EML4 (Protein EMSY-LIKE 4) in Arabidopsis thaliana

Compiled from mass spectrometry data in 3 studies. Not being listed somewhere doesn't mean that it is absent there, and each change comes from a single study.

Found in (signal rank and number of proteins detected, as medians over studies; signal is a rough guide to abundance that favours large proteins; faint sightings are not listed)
- whole plant | #6800 of 10000 (1 study)

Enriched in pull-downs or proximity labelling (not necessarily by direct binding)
- streptavidin pull-downs from 10-day-old Arabidopsis thaliana seedlings | PININ-TurboID vs TurboID-YFP control | quantified only in PININ-TurboID (n=3)
- biotin-labelled streptavidin pull-downs from transgenic Arabidopsis thaliana seedlings expressing nuclear TurboID-YFP | histone H2B-TurboID pull-down vs nuclear TurboID-YFP control | 3.8× (n=3)